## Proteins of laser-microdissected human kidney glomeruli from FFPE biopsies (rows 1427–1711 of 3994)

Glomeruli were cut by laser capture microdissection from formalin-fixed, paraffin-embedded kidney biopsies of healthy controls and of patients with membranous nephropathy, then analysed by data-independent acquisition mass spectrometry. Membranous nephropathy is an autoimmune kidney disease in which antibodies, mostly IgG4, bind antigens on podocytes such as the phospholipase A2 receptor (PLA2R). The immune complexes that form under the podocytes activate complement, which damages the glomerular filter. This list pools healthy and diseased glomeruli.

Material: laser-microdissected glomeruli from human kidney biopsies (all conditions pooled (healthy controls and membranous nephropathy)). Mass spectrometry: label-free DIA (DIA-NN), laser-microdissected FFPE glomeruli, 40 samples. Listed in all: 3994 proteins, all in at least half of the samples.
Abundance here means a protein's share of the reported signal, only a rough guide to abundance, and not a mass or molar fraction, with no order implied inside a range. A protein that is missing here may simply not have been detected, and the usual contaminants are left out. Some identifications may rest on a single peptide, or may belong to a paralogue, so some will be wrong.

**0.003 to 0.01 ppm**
Aladin (AAAS) [Q9NRG9]; Mth938 domain-containing protein (AAMDC) [Q9H7C9]; Abl interactor 1 (ABI1) [Q8IZP0]; Acyl-CoA dehydrogenase family member 11 (ACAD11) [Q709F0]; Short-chain specific acyl-CoA dehydrogenase, mitochondrial (ACADS) [P16219]; Acyl-CoA-binding domain-containing protein 5 (ACBD5) [Q5T8D3]; ATP-citrate synthase (ACLY) [P53396]; Acylphosphatase-2 (ACYP2) [P14621]; S-adenosylhomocysteine hydrolase-like protein 1 (AHCYL1) [O43865]; Aldo-keto reductase family 7 member A3 (AKR7A3) [O95154]; Alpha-methylacyl-CoA racemase (AMACR) [Q9UHK6]; N-acetylglucosamine-6-phosphate deacetylase (AMDHD2) [Q9Y303]; Protein amnionless (AMN) [Q9BXJ7]; Angiopoietin-related protein 6 (ANGPTL6) [Q8NI99]; Anoctamin-6 (ANO6) [Q4KMQ2]; AP-2 complex subunit alpha-2 (AP2A2) [O94973]; MICOS complex subunit MIC27 (APOOL) [Q6UXV4].
DCC-interacting protein 13-alpha (APPL1) [Q9UKG1]; Arginyl-tRNA--protein transferase 1 (ATE1) [O95260]; Bifunctional purine biosynthesis protein ATIC (ATIC) [P31939]; Phospholipid-transporting ATPase IG (ATP11C) [Q8NB49]; V-type proton ATPase subunit C 1 (ATP6V1C1) [P21283]; V-type proton ATPase subunit D (ATP6V1D) [Q9Y5K8]; V-type proton ATPase subunit F (ATP6V1F) [Q16864]; V-type proton ATPase subunit H (ATP6V1H) [Q9UI12]; BAG family molecular chaperone regulator 3 (BAG3) [O95817]; Large proline-rich protein BAG6 (BAG6) [P46379]; Myc box-dependent-interacting protein 1 (BIN1) [O00499]; ADP-ribosyl cyclase/cyclic ADP-ribose hydrolase 2 (BST1) [Q10588]; Mitotic checkpoint protein BUB3 (BUB3) [O43684]; Macrophage-capping protein (CAPG) [P40121]; Cysteine--tRNA ligase, cytoplasmic (CARS1) [P49589]; Caveolae-associated protein 2 (CAVIN2) [O95810]; Chromobox protein homolog 3 (CBX3) [Q13185].
CD63 antigen (CD63) [P08962]; Craniofacial development protein 1 (CFDP1) [Q9UEE9]; MICOS complex subunit MIC19 (CHCHD3) [Q9NX63]; Chromodomain-helicase-DNA-binding protein 4 (CHD4) [Q14839]; Calcineurin B homologous protein 1 (CHP1) [Q99653]; CDGSH iron-sulfur domain-containing protein 2 (CISD2) [Q8N5K1]; CCR4-NOT transcription complex subunit 1 (CNOT1) [A5YKK6]; Bifunctional coenzyme A synthase (COASY) [Q13057]; Collagen alpha-1(XIV) chain (COL14A1) [Q05707]; COMM domain-containing protein 4 (COMMD4) [Q9H0A8]; Coatomer subunit gamma-1 (COPG1) [Q9Y678]; Coronin-1C (CORO1C) [Q9ULV4]; Cytochrome c oxidase subunit 6C (COX6C) [P09669]; Cytochrome c oxidase subunit 7C, mitochondrial (COX7C) [P15954]; Oxygen-dependent coproporphyrinogen-III oxidase, mitochondrial (CPOX) [P36551]; Cleavage and polyadenylation specificity factor subunit 1 (CPSF1) [Q10570]; Carnitine O-palmitoyltransferase 1, liver isoform (CPT1A) [P50416].
Carnitine O-palmitoyltransferase 2, mitochondrial (CPT2) [P23786]; Chondroitin sulfate proteoglycan 4 (CSPG4) [Q6UVK1]; Cleavage stimulation factor subunit 2 (CSTF2) [P33240]; Carboxy-terminal domain RNA polymerase II polypeptide A small phosphatase 1 (CTDSP1) [Q9GZU7]; Copper homeostasis protein cutC homolog (CUTC) [Q9NTM9]; Sterol 26-hydroxylase, mitochondrial (CYP27A1) [Q02318]; Lipoamide acyltransferase component of branched-chain alpha-keto acid dehydrogenase complex, mitochondrial (DBT) [P11182]; Probable ATP-dependent RNA helicase DDX46 (DDX46) [Q7L014]; Dihydrolipoyllysine-residue acetyltransferase component of pyruvate dehydrogenase complex, mitochondrial (DLAT) [P10515]; DnaJ homolog subfamily A member 1 (DNAJA1) [P31689]; DnaJ homolog subfamily A member 3, mitochondrial (DNAJA3) [Q96EY1]; DnaJ homolog subfamily B member 11 (DNAJB11) [Q9UBS4]; DnaJ homolog subfamily B member 2 (DNAJB2) [P25686]; DnaJ homolog subfamily C member 11 (DNAJC11) [Q9NVH1]; Dermatopontin (DPT) [Q07507]; Dihydropyrimidinase-related protein 4 (DPYSL4) [O14531]; Ethylmalonyl-CoA decarboxylase (ECHDC1) [Q9NTX5].
EF-hand domain-containing protein D1 (EFHD1) [Q9BUP0]; 116 kDa U5 small nuclear ribonucleoprotein component (EFTUD2) [Q15029]; EH domain-containing protein 2 (EHD2) [Q9NZN4]; Eukaryotic translation initiation factor 3 subunit A (EIF3A) [Q14152]; Eukaryotic translation initiation factor 3 subunit G (EIF3G) [O75821]; Eukaryotic translation initiation factor 3 subunit H (EIF3H) [O15372]; Eukaryotic translation initiation factor 3 subunit J (EIF3J) [O75822]; Eukaryotic translation initiation factor 3 subunit M (EIF3M) [Q7L2H7]; ER membrane protein complex subunit 1 (EMC1) [Q8N766]; Protein 4.1 (EPB41) [P11171]; Endoplasmic reticulum-Golgi intermediate compartment protein 3 (ERGIC3) [Q9Y282]; FAS-associated factor 1 (FAF1) [Q9UNN5]; Oxaloacetate tautomerase FAHD1, mitochondrial (FAHD1) [Q6P587]; Constitutive coactivator of peroxisome proliferator-activated receptor gamma (FAM120B) [Q96EK7]; Glycosaminoglycan xylosylkinase (FAM20B) [O75063]; Protein FAM234A (FAM234A) [Q9H0X4]; Fatty acid synthase (FASN) [P49327].
Fermitin family homolog 3 (FERMT3) [Q86UX7]; Peptidyl-prolyl cis-trans isomerase FKBP9 (FKBP9) [O95302]; Leucine-rich repeat transmembrane protein FLRT3 (FLRT3) [Q9NZU0]; Fructosamine-3-kinase (FN3K) [Q9H479]; Sodium/potassium-transporting ATPase subunit gamma (FXYD2) [P54710]; Lysosomal alpha-glucosidase (GAA) [P10253]; H/ACA ribonucleoprotein complex subunit 1 (GAR1) [Q9NY12]; Guanylate-binding protein 2 (GBP2) [P32456]; GTP cyclohydrolase 1 feedback regulatory protein (GCHFR) [P30047]; Glutamine--fructose-6-phosphate aminotransferase [isomerizing] 1 (GFPT1) [Q06210]; Growth hormone-inducible transmembrane protein (GHITM) [Q9H3K2]; GTPase IMAP family member 1 (GIMAP1) [Q8WWP7]; Glutathione S-transferase theta-1 (GSTT1) [P30711]; 2-Hydroxyacid oxidase 2 (HAO2) [Q9NYQ3]; Histone deacetylase 2 (HDAC2) [Q92769]; Huntingtin-interacting protein 1-related protein (HIP1R) [O75146]; Heme oxygenase 1 (HMOX1) [P09601].
Heterogeneous nuclear ribonucleoprotein L (HNRNPL) [P14866]; 4-hydroxy-2-oxoglutarate aldolase, mitochondrial (HOGA1) [Q86XE5]; Estradiol 17-beta-dehydrogenase 11 (HSD17B11) [Q8NBQ5]; Heat shock 70 kDa protein 12B (HSPA12B) [Q96MM6]; Heat shock protein beta-8 (HSPB8) [Q9UJY1]; Serine protease HTRA2, mitochondrial (HTRA2) [O43464]; E3 ubiquitin-protein ligase HUWE1 (HUWE1) [Q7Z6Z7]; Putative hydroxypyruvate isomerase (HYI) [Q5T013]; Cation-independent mannose-6-phosphate receptor (IGF2R) [P11717]; Inhibin beta E chain (INHBE) [P58166]; Isochorismatase domain-containing protein 1 (ISOC1) [Q96CN7]; Inter-alpha-trypsin inhibitor heavy chain H2 (ITIH2) [P19823]; Kelch repeat and BTB domain-containing protein 11 (KBTBD11) [O94819]; ER lumen protein-retaining receptor 2 (KDELR2) [P33947]; Kinesin-like protein KIF13B (KIF13B) [Q9NQT8]; Kinesin light chain 4 (KLC4) [Q9NSK0]; Keratin, type II cytoskeletal 7 (KRT7) [P08729].
Endoribonuclease LACTB2 (LACTB2) [Q53H82]; Laminin subunit alpha-2 (LAMA2) [P24043]; Laminin subunit beta-1 (LAMB1) [P07942]; La-related protein 7 (LARP7) [Q4G0J3]; LIM domain and actin-binding protein 1 (LIMA1) [Q9UHB6]; LIM and calponin homology domains-containing protein 1 (LIMCH1) [Q9UPQ0]; LLGL scribble cell polarity complex component 2 (LLGL2) [Q6P1M3]; Leucine-rich repeat-containing protein 59 (LRRC59) [Q96AG4]; U6 snRNA-associated Sm-like protein LSm6 (LSM6) [P62312]; Acyl-protein thioesterase 1 (LYPLA1) [O75608]; Microtubule-associated protein RP/EB family member 1 (MAPRE1) [Q15691]; Cell surface glycoprotein MUC18 (MCAM) [P43121]; Methylcrotonoyl-CoA carboxylase beta chain, mitochondrial (MCCC2) [Q9HCC0]; Mini-chromosome maintenance complex-binding protein (MCMBP) [Q9BTE3]; NADP-dependent malic enzyme (ME1) [P48163]; NAD-dependent malic enzyme, mitochondrial (ME2) [P23368]; Alpha-1,3-mannosyl-glycoprotein 2-beta-N-acetylglucosaminyltransferase (MGAT1) [P26572].
Microsomal glutathione S-transferase 1 (MGST1) [P10620]; Myeloid leukemia factor 2 (MLF2) [Q15773]; Malonyl-CoA decarboxylase, mitochondrial (MLYCD) [O95822]; DNA-3-methyladenine glycosylase (MPG) [P29372]; Large ribosomal subunit protein bL12m (MRPL12) [P52815]; Large ribosomal subunit protein uL18m (MRPL18) [Q9H0U6]; Large ribosomal subunit protein bL19m (MRPL19) [P49406]; Large ribosomal subunit protein uL2m (MRPL2) [Q5T653]; Large ribosomal subunit protein bL21m (MRPL21) [Q7Z2W9]; Large ribosomal subunit protein uL3m (MRPL3) [P09001]; Small ribosomal subunit protein uS9m (MRPS9) [P82933]; NADH-ubiquinone oxidoreductase chain 2 (MT-ND2) [P03891]; Mitochondrial carrier homolog 1 (MTCH1) [Q9NZJ7]; Myotubularin-related protein 9 (MTMR9) [Q96QG7]; NACA; NEDD8-activating enzyme E1 regulatory subunit (NAE1) [Q13564]; Alpha-N-acetylgalactosaminidase (NAGA) [P17050].
N-acetyl-D-glucosamine kinase (NAGK) [Q9UJ70]; Nuclear cap-binding protein subunit 1 (NCBP1) [Q09161]; Cytoplasmic protein NCK2 (NCK2) [O43639]; NADH dehydrogenase [ubiquinone] 1 alpha subcomplex subunit 8 (NDUFA8) [P51970]; NADH dehydrogenase [ubiquinone] 1 beta subcomplex subunit 1 (NDUFB1) [O75438]; NADH dehydrogenase [ubiquinone] 1 beta subcomplex subunit 5, mitochondrial (NDUFB5) [O43674]; NADH dehydrogenase [ubiquinone] 1 beta subcomplex subunit 9 (NDUFB9) [Q9Y6M9]; NADH dehydrogenase [ubiquinone] iron-sulfur protein 7, mitochondrial (NDUFS7) [O75251]; Serine/threonine-protein kinase Nek9 (NEK9) [Q8TD19]; NHL repeat-containing protein 2 (NHLRC2) [Q8NBF2]; Omega-amidase NIT2 (NIT2) [Q9NQR4]; Nuclear protein localization protein 4 homolog (NPLOC4) [Q8TAT6]; Nurim (NRM) [Q8IXM6]; 5'(3')-deoxyribonucleotidase, cytosolic type (NT5C) [Q8TCD5]; 5'-nucleotidase (NT5E) [P21589]; Cytosolic Fe-S cluster assembly factor NUBP2 (NUBP2) [Q9Y5Y2]; ADP-sugar pyrophosphatase (NUDT5) [Q9UKK9].
Nuclear pore complex protein Nup155 (NUP155) [O75694]; Nuclear pore membrane glycoprotein 210 (NUP210) [Q8TEM1]; Nuclear pore complex protein Nup85 (NUP85) [Q9BW27]; OCIA domain-containing protein 1 (OCIAD1) [Q9NX40]; Oxysterol-binding protein-related protein 1 (OSBPL1A) [Q9BXW6]; Polyadenylate-binding protein 4 (PABPC4) [Q13310]; Phosphofurin acidic cluster sorting protein 1 (PACS1) [Q6VY07]; Platelet-activating factor acetylhydrolase IB subunit alpha1 (PAFAH1B3) [Q15102]; Paralemmin-1 (PALM) [O75781]; Protein PALS1 (PALS1) [Q8N3R9]; Poly [ADP-ribose] polymerase 1 (PARP1) [P09874]; 28 kDa heat- and acid-stable phosphoprotein (PDAP1) [Q13442]; Pyruvate dehydrogenase protein X component, mitochondrial (PDHX) [O00330]; Chronophin (PDXP) [Q96GD0]; Phosphoribosylformylglycinamidine synthase (PFAS) [O15067]; Prefoldin subunit 2 (PFDN2) [Q9UHV9]; Serine/threonine-protein phosphatase PGAM5, mitochondrial (PGAM5) [Q96HS1].
Membrane-associated progesterone receptor component 1 (PGRMC1) [O00264]; Pleckstrin homology-like domain family B member 2 (PHLDB2) [Q86SQ0]; Phosphatidylinositol 5-phosphate 4-kinase type-2 alpha (PIP4K2A) [P48426]; Peroxisomal sarcosine oxidase (PIPOX) [Q9P0Z9]; PITH domain-containing protein 1 (PITHD1) [Q9GZP4]; 1-phosphatidylinositol 4,5-bisphosphate phosphodiesterase gamma-1 (PLCG1) [P19174]; Pleckstrin homology domain-containing family A member 5 (PLEKHA5) [Q9HAU0]; Serine/threonine-protein phosphatase 6 regulatory subunit 2 (PPP6R2) [O75170]; Serine/threonine-protein phosphatase 6 regulatory subunit 3 (PPP6R3) [Q5H9R7]; Lysosomal Pro-X carboxypeptidase (PRCP) [P42785]; 5'-AMP-activated protein kinase catalytic subunit alpha-1 (PRKAA1) [Q13131]; 5'-AMP-activated protein kinase subunit gamma-1 (PRKAG1) [P54619]; Phosphoribosyl pyrophosphate synthase-associated protein 2 (PRPSAP2) [O60256]; Protein PRRC2C (PRRC2C) [Q9Y520]; Proteasome subunit beta type-3 (PSMB3) [P49720]; Proteasome subunit beta type-5 (PSMB5) [P28074]; 26S proteasome non-ATPase regulatory subunit 13 (PSMD13) [Q9UNM6].
Paraspeckle component 1 (PSPC1) [Q8WXF1]; Tyrosine-protein phosphatase non-receptor type 1 (PTPN1) [P18031]; Tyrosine-protein phosphatase non-receptor type 23 (PTPN23) [Q9H3S7]; Transcriptional regulator protein Pur-beta (PURB) [Q96QR8]; Peroxidasin homolog (PXDN) [Q92626]; Apoptosis-associated speck-like protein containing a CARD (PYCARD) [Q9ULZ3]; Pyrroline-5-carboxylate reductase 3 (PYCR3) [Q53H96]; Ras-related protein Rab-13 (RAB13) [P51153]; Ras-related protein Rab-21 (RAB21) [Q9UL25]; Ras-related protein Rab-4A (RAB4A) [P20338]; Ras-related protein Rab-5A (RAB5A) [P20339]; Rab GTPase-activating protein 1 (RABGAP1) [Q9Y3P9]; Ankycorbin (RAI14) [Q9P0K7]; E3 SUMO-protein ligase RanBP2 (RANBP2) [P49792]; Ras-related protein Rap-1A (RAP1A) [P62834]; RBM10; RNA-binding protein 12B (RBM12B) [Q8IXT5].
RNA-binding protein 8A (RBM8A) [Q9Y5S9]; GTP-binding protein Rheb (RHEB) [Q15382]; Eosinophil cationic protein (RNASE3) [P12724]; RNA-binding protein RO60 (RO60) [P10155]; Protein XRP2 (RP2) [O75695]; Large ribosomal subunit protein eL31 (RPL31) [P62899]; Ribonucleoside-diphosphate reductase subunit M2 B (RRM2B) [Q7LG56]; Myotubularin-related protein 13 (SBF2) [Q86WG5]; Sterol carrier protein 2 (SCP2) [P22307]; Succinate dehydrogenase cytochrome b560 subunit, mitochondrial (SDHC) [Q99643]; Protein SEC13 homolog (SEC13) [P55735]; Protein transport protein Sec24C (SEC24C) [P53992]; SERPINE1 mRNA-binding protein 1 (SERBP1) [Q8NC51]; Serpin B7 (SERPINB7) [O75635]; Sideroflexin-3 (SFXN3) [Q9BWM7]; Endophilin-B2 (SH3GLB2) [Q9NR46]; Shiftless antiviral inhibitor of ribosomal frameshifting protein (SHFL) [Q9NUL5].
Na(+)/dicarboxylate cotransporter 3 (SLC13A3) [Q8WWT9]; Solute carrier family 22 member 2 (SLC22A2) [O15244]; Long-chain fatty acid transport protein 2 (SLC27A2) [O14975]; Sodium-dependent neutral amino acid transporter B(0)AT1 (SLC6A19) [Q695T7]; SAFB-like transcription modulator (SLTM) [Q9NWH9]; SWI/SNF-related matrix-associated actin-dependent regulator of chromatin subfamily E member 1 (SMARCE1) [Q969G3]; Small integral membrane protein 24 (SMIM24) [O75264]; WD40 repeat-containing protein SMU1 (SMU1) [Q2TAY7]; Small nuclear ribonucleoprotein Sm D1 (SNRPD1) [P62314]; Sorting nexin-1 (SNX1) [Q13596]; Sorting nexin-15 (SNX15) [Q9NRS6]; Sorting nexin-4 (SNX4) [O95219]; Sortilin (SORT1) [Q99523]; Signal recognition particle subunit SRP72 (SRP72) [O76094]; Serine/arginine-rich splicing factor 10 (SRSF10) [O75494]; Serine/arginine-rich splicing factor 2 (SRSF2) [Q01130]; Serine/arginine-rich splicing factor 6 (SRSF6) [Q13247].
Serine/arginine-rich splicing factor 9 (SRSF9) [Q13242]; Stabilin-1 (STAB1) [Q9NY15]; Stathmin (STMN1) [P16949]; Stomatin-like protein 2, mitochondrial (STOML2) [Q9UJZ1]; Striatin-3 (STRN3) [Q13033]; Syntaxin-binding protein 2 (STXBP2) [Q15833]; Nesprin-2 (SYNE2) [Q8WXH0]; Threonine--tRNA ligase 1, cytoplasmic (TARS1) [P26639]; TBC1 domain family member 17 (TBC1D17) [Q9HA65]; TBC1 domain family member 2B (TBC1D2B) [Q9UPU7]; Transferrin receptor protein 1 (TFRC) [P02786]; Thimet oligopeptidase (THOP1) [P52888]; TIP41-like protein (TIPRL) [O75663]; Thioredoxin-related transmembrane protein 4 (TMX4) [Q9H1E5]; Tenascin-X (TNXB) [P22105]; Tumor protein D52 (TPD52) [P55327]; Translationally-controlled tumor protein (TPT1) [P13693].
Transformer-2 protein homolog beta (TRA2B) [P62995]; E3 ubiquitin-protein ligase TRIM56 (TRIM56) [Q9BRZ2]; U2 snRNP-associated SURP motif-containing protein (U2SURP) [O15042]; SUMO-conjugating enzyme UBC9 (UBE2I) [P63279]; E3 ubiquitin-protein ligase UBR4 (UBR4) [Q5T4S7]; Ubiquitin carboxyl-terminal hydrolase 15 (USP15) [Q9Y4E8]; Vesicle-associated membrane protein-associated protein A (VAPA) [Q9P0L0]; Valine--tRNA ligase (VARS1) [P26640]; WD repeat-containing protein 37 (WDR37) [Q9Y2I8]; Xaa-Pro aminopeptidase 1 (XPNPEP1) [Q9NQW7]; Exportin-1 (XPO1) [O14980]; 14-3-3 protein theta (YWHAQ) [P27348]; DBIRD complex subunit ZNF326 (ZNF326) [Q5BKZ1].